Drosophila melanogaster Rac2, Ras-related protein Rac2

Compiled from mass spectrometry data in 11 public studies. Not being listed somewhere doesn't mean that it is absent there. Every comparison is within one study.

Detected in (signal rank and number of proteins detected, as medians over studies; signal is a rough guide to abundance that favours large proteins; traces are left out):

* female reproductive tract: no. 740 of 1700 (1 study)
* head: no. 1400 of 5300 (3 studies, 1200 to 2700)
* S2R+ cells: no. 1500 of 4200 (1 study)
* larva: no. 2400 of 5100 (2 studies, 1900 to 2900)
* prepupa: no. 3200 of 6900 (1 study)

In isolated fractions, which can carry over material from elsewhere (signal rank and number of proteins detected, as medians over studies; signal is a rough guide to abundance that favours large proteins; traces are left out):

* S2 cells, lipid droplets: no. 1100 of 4100 (1 study)

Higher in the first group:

* dissected guts of adult male Drosophila melanogaster; P. entomophila infection (16 h) vs uninfected: 1.7-fold (n=5)
* dissected guts of adult female Drosophila melanogaster; P. entomophila infection (16 h) vs uninfected: 1.6-fold (n=5)

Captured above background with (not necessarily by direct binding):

* streptavidin pull-downs of biotinylated proteins from flies with pan-neuronal expression of TurboID-Rab2; active TurboID-Rab2 Q65L vs inactive TurboID-Rab2 S20N: 2.5-fold (n=4)

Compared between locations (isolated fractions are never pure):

* Drosophila melanogaster; jump muscle vs flight muscle: 1.5-fold lower (n=2)